## Oxidoreductase, short-chain dehydrogenase/reductase family protein (MSMEG_1073) in Mycolicibacterium smegmatis

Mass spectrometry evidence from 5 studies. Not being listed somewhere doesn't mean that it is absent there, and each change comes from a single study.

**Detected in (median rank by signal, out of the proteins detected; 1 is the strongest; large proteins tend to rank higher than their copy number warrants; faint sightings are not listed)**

cultured cells | no. 1000 of 3600 (5 studies, 760 to 1700)

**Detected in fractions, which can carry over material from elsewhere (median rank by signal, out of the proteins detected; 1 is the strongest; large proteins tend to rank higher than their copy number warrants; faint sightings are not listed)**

cultured cells, ribosomes | no. 620 of 3100 (1 study)

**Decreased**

ΔaltRP deletion vs ΔaltRP complemented with the altRP operon, zinc-limited, in cell lysates of Mycolicibacterium smegmatis mc2155 cultured in Sauton's medium without zinc supplementation: 1.9× (n=5)